**Uncharacterized transcriptional regulatory protein C965.10 (SPCC965.10), Schizosaccharomyces pombe**

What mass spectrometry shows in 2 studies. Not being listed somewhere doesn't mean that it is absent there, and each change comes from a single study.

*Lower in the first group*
Schizosaccharomyces pombe whole-cell lysates | phosphate-free medium for 4 h vs before starvation | 1.5×
Schizosaccharomyces pombe whole-cell lysates | phosphate-free medium for 8 h vs before starvation | 1.8×
Schizosaccharomyces pombe whole-cell lysates | phosphate-free medium for 12 h vs before starvation | 1.7×
Schizosaccharomyces pombe whole-cell lysates | phosphate-free medium for 24 h vs before starvation | 1.4×

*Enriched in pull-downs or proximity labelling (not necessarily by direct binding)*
anti-GFP pull-downs from fission yeast cells | Hap2-GFP pull-down vs untagged control | quantified only in Hap2-GFP bait (n=3)